# LUC7 related splicing factor homolog (CELE_Y119D3B.12) in Caenorhabditis elegans

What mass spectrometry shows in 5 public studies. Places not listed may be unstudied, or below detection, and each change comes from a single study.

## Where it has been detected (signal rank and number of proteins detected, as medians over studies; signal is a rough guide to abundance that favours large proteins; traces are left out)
- young adult: no. 1400 of 5400 (1 study)
- whole organism: no. 2700 of 5200 (2 studies)

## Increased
- insoluble protein aggregates from Caenorhabditis elegans; day 6 vs day 0, wild type: 1.8-fold (n=3)
- whole adult C. elegans worms; day 5 vs day 1 of adulthood, wild type: 2.1-fold (n=4)